Title: marb-1 (Isochorismatase domain-containing protein 1), Caenorhabditis elegans

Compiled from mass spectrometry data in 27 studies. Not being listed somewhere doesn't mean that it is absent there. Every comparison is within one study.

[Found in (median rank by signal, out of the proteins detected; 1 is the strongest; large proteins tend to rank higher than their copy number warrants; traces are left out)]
dauer larva — rank 530 of 3100 (1 study)
whole body — rank 700 of 4700 (7 studies, 290 to 1600)
whole organism — rank 750 of 3800 (7 studies, 220 to 1200)
larva — rank 790 of 3300 (1 study)
whole worm — rank 610 of 1400 (1 study)
intestine — rank 810 of 2100 (1 study)
whole animal — rank 1500 of 4700 (4 studies, 670 to 2000)
adult worm — rank 1000 of 2100 (1 study)
L4 larva — rank 920 of 1700 (1 study)
embryo — rank 1100 of 1900 (1 study)
gonad — rank 1300 of 2500 (1 study)
young adult — rank 1900 of 5200 (2 studies, 1100 to 2700)

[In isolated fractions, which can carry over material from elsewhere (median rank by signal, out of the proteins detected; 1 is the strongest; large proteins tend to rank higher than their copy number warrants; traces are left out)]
whole-animal lysate, soluble fraction — rank 510 of 4000 (1 study)
whole animal, insoluble fraction — rank 930 of 3900 (1 study)

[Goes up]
added Sip1 vs no added chaperone — insoluble fraction of lysate from non-synchronized hsp-17 deletion Caenorhabditis elegans heated at 37 °C — 3.3-fold (n=4)
day 5 vs day 1 of adulthood, wild type — whole adult C. elegans worms — 2-fold (n=4)
daf-2(e1370) vs wild type, both at day 15 of adulthood — whole adult C. elegans worms — 2.2-fold (n=4)
D76N β2-microglobulin expression vs control strain — whole day-5 adult Caenorhabditis elegans (smg-1 background strain PD8120) grown at 25°C — 2.3-fold (n=3)

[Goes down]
L3 larvae (exiting dauer) vs dauer larvae — whole daf-2(e1370) mutant Caenorhabditis elegans larvae — 2-fold (n=3)
day 6 vs day 0, wild type — insoluble protein aggregates from Caenorhabditis elegans — 2.3-fold (n=3)
rpn-6 RNAi vs empty vector RNAi — whole day 5 adult Caenorhabditis elegans worms — 2.3-fold (n=3)

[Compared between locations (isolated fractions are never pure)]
gonad vs intestine, single-worm tissue — Caenorhabditis elegans — 3.5-fold lower (n=6)
gonad vs intestine, tissue pooled from five worms — Caenorhabditis elegans — 3.2-fold lower (n=4)
gonad vs intestine — Caenorhabditis elegans — 3.5-fold lower (n=3)